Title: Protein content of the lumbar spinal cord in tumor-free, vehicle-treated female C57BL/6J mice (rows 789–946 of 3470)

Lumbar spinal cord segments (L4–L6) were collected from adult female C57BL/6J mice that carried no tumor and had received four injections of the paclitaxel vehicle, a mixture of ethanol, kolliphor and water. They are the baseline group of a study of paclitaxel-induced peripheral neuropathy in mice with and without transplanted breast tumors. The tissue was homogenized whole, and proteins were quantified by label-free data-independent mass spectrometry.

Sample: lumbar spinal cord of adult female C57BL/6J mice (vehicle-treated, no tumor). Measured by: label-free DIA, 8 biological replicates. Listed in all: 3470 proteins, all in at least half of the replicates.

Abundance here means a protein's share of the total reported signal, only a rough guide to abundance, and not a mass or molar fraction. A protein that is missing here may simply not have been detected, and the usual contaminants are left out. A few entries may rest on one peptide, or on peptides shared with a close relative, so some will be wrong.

Rank	Symbol	Abundance (%)
789	Sub1	0.012
790	Igsf8	0.012
791	Bphl	0.012
792	Rab17	0.012
793	Ethe1	0.012
794	Kif5b	0.012
795	Ap1m1	0.012
796	Pdcd6ip	0.012
797	Prep	0.012
798	Vps26b	0.012
799	Nudc	0.012
800	Plin3	0.012
801	Slc12a5	0.012
802	Sacm1l	0.012
803	Vapb	0.012
804	Tcaf1	0.012
805	Rhoa	0.012
806	S100a1	0.012
807	Impact	0.012
808	Selenbp1	0.012
809	Hnrnpc	0.012
810	Ap3d1	0.012
811	Cacybp	0.012
812	Bpgm	0.011
813	Ap3b2	0.011
814	Lin7c	0.011
815	Dynlt3	0.011
816	Penk	0.011
817	Camk2d	0.011
818	Psmd11	0.011
819	Pdhx	0.011
820	Timm8a1	0.011
821	Aldh4a1	0.011
822	C1qbp	0.011
823	Gnas	0.011
824	Kiaa0513	0.011
825	Ndufa3	0.011
826	Psmc1	0.011
827	Rpl31	0.011
828	Ufc1	0.011
829	Ext1	0.011
830	Anxa7	0.011
831	Akr7a2	0.011
832	Ufm1	0.011
833	Rnpep	0.011
834	Nudt6	0.011
835	Syn3	0.011
836	Palm	0.011
837	Atp1b3	0.011
838	Rpl18a	0.011
839	Mapre1	0.011
840	Dnajc6	0.011
841	Etfdh	0.011
842	Iars2	0.011
843	Camk2a	0.011
844	Ube2k	0.011
845	Coro1a	0.011
846	Tpd52l2	0.011
847	Fus	0.011
848	Khsrp	0.011
849	Fau	0.011
850	Ahsg	0.011
851	Hagh	0.011
852	Trip12	0.011
853	Kng1	0.011
854	Hnrnpa1	0.011
855	Cops6	0.011
856	Hmgcs1	0.011
857	Endod1	0.011
858	Gpd2	0.011
859	Nipsnap2	0.011
860	Cdk5	0.011
861	Capza1	0.011
862	Pex5l	0.011
863	Sord	0.011
864	Add3	0.011
865	Sgtb	0.011
866	Eif4b	0.011
867	Nckipsd	0.011
868	Cnrip1	0.011
869	Psmd5	0.011
870	Dmxl2	0.011
871	Ganab	0.011
872	Anln	0.01
873	Uso1	0.01
874	Ube2o	0.01
875	Thop1	0.01
876	Kif2a	0.01
877	Srsf7	0.01
878	Fkbp2	0.01
879	Ndufv3	0.01
880	Gsk3b	0.01
881	Arpc3	0.01
882	Guk1	0.01
883	Paics	0.01
884	Syncrip	0.01
885	Sar1a	0.01
886	Rpl3	0.01
887	Bola2	0.01
888	Cda	0.01
889	Cap2	0.01
890	Snx12	0.01
891	Clip1	0.01
892	Tpp2	0.01
893	Prepl	0.01
894	Ank1	0.01
895	Actbl2	0.01
896	Lancl2	0.01
897	Erh	0.01
898	Adrm1	0.01
899	Dpp3	0.01
900	Ppm1e	0.01
901	Tollip	0.01
902	Nif3l1	0.01
903	Gng2	0.0099
904	Lypla1	0.0099
905	Apeh	0.0099
906	Srsf4	0.0099
907	Sh3bgrl	0.0099
908	Blmh	0.0099
909	Prrt2	0.0099
910	Tpm4	0.0098
911	Ube2d2	0.0098
912	Purb	0.0098
913	Mog	0.0098
914	Gdap1l1	0.0098
915	Grb2	0.0097
916	Klc2	0.0097
917	Mtpn	0.0097
918	Snx3	0.0097
919	Fntb	0.0097
920	Srm	0.0097
921	Timm9	0.0096
922	Atp5mg	0.0096
923	Atp8a1	0.0096
924	Ehd1	0.0096
925	Ap1g1	0.0095
926	Myl1	0.0095
927	Pnpo	0.0095
928	Gmps	0.0095
929	Elavl1	0.0095
930	Tbca	0.0095
931	Cst3	0.0095
932	Igfn1	0.0094
933	Oxr1	0.0094
934	Naca	0.0094
935	Acad9	0.0094
936	Rpl26	0.0094
937	Kcnab2	0.0094
938	Akap12	0.0094
939	Inpp1	0.0094
940	Wdr7	0.0093
941	Crk	0.0093
942	Acadvl	0.0093
943	Psmc5	0.0093
944	Ppp1r14a	0.0093
945	Rps20	0.0093
946	Rpl11	0.0093